Metabolites detected in human endometrial cancer cell lines

Untreated endometrial cancer cell lines from the Cancer Cell Line Encyclopedia were analysed by LC-MS for polar metabolites and lipids. Most are endometrial carcinomas, with a few uterine sarcoma lines among them.

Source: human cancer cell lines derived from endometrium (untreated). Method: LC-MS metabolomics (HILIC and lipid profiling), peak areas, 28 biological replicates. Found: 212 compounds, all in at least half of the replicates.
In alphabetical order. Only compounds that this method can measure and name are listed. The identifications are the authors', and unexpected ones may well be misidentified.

1-Methylnicotinamide
2'-Deoxyadenosine
2'-Deoxycytidine
2-Aminoadipic acid
2-Hydroxybutyric acid
2-Hydroxyglutaric acid
2-Oxoglutaric acid
3-Methyladipic acid or Pimelic acid
3-Phosphoglyceric acid
4-Pyridoxic acid
5-Hydroxyindoleacetic acid
6-Phosphogluconic acid
Acetylcholine
Acetylglycine
Aconitic acid
Adenine
Adenosine
Adipic acid
Alanine
Allantoin
AMP
Anserine
Anthranilic acid
Arginine
Asparagine
Aspartic acid
beta-Alanine
Betaine
Butyrylcarnitine or Isobutyrylcarnitine
cAMP
CAR 12:0
CAR 14:0
CAR 16:0
CAR 18:0
CAR 18:1
CAR 20:4
CAR 2:0
CAR 3:0
CAR 3:0;DC
CAR 6:0
Carnitine
Carnosine
CE 14:0
CE 16:0
CE 16:1
CE 18:0
CE 18:1
CE 18:2
CE 18:3
CE 20:3
CE 20:4
CE 20:5
CE 22:6
Choline
Citric acid
Citrulline
CMP
Creatine
Creatinine
Cystathionine
Cytidine
dCMP
DG 34:1
DG 34:2
DG 36:1
DG 36:2
Dihydroxyacetone phosphate or Glyceraldehyde 3-phosphate
Dimethylglycine
Erythrose 4-phosphate
Fumaric acid or Maleic acid or 2-Oxoisovaleric acid
GABA
Gamma-butyrobetaine
Glucuronic acid
Glutamic acid
Glutamine
Glutathione
Glutathione disulfide
Glycerol 3-phosphate
Glycerophosphocholine
Glycine
GMP
Guanosine
Heptanoylcarnitine
Hexose
Hexose phosphate
Histidine
Homocysteine
Hydroxyproline
Hypoxanthine
Inosine
Inositol
Isocitric acid
Isoleucine
Kynurenic acid
Kynurenine
Lactic acid
Leucine
LPC 14:0
LPC 16:0
LPC 16:1
LPC 18:0
LPC 18:1
LPC 18:2
LPC 20:3
LPC 20:4
LPC 22:6
LPE 16:0
LPE 18:0
LPE 18:1
LPE 20:4
LPE 22:6
Lysine
Malic acid
Malondialdehyde
Methionine
Methionine sulfoxide
N-Carbamoyl-beta-alanine
NAD+
NADP+
Nicotinamide
NMMA
Ornithine
Oxalic acid
Pantothenic acid
PC 32:0
PC 32:1
PC 32:2
PC 34:1
PC 34:2
PC 34:3
PC 34:4
PC 36:1
PC 36:2
PC 36:3
PC 36:4
PC 38:2
PC 38:4
PC 38:5
PC 38:6
PC 40:6
Phenylalanine
Phosphocreatine
Phosphoenolpyruvic acid
Proline
Putrescine
Pyroglutamic acid
Ribose 5-phosphate or Ribulose 5-phosphate
S-Adenosylhomocysteine
Sarcosine
Serine
Serotonin
SM 34:1;O2
SM 34:2;O2
SM 40:1;O2
SM with a 14:0 acyl chain
SM with a 18:0 acyl chain
SM with a 18:1 acyl chain
SM with a 18:2 acyl chain
SM with a 22:1 acyl chain
SM with a 24:0 acyl chain
SM with a 24:1 acyl chain
Sorbitol
Succinic acid or Methylmalonic acid
Symmetric dimethylarginine or Asymmetric dimethylarginine
Taurine
TG 46:0
TG 46:1
TG 46:2
TG 48:0
TG 48:1
TG 48:2
TG 48:3
TG 50:0
TG 50:1
TG 50:2
TG 50:3
TG 52:1
TG 52:2
TG 52:3
TG 52:4
TG 52:5
TG 54:1
TG 54:2
TG 54:3
TG 54:4
TG 54:5
TG 54:6
TG 54:7
TG 56:2
TG 56:3
TG 56:4
TG 56:5
TG 56:6
TG 56:7
TG 56:8
TG 58:6
TG 58:7
TG 58:8
Thiamine
Threonine
Thymidine
Tryptophan
Tyrosine
UDP-galactose or UDP-glucose
UMP
Uracil
Uric acid
Uridine
Valerylcarnitine or Isovalerylcarnitine or 2-Methylbutyroylcarnitine
Valine
Xanthine
Xanthosine

Detected compounds include nucleotides and their precursors, redox cofactors such as NAD+ and NADP+, glutathione in reduced and oxidized forms, acylcarnitines and diverse lipid species. Isomers such as UDP-glucose and UDP-galactose are reported together. Metabolites are listed without ranking by amount.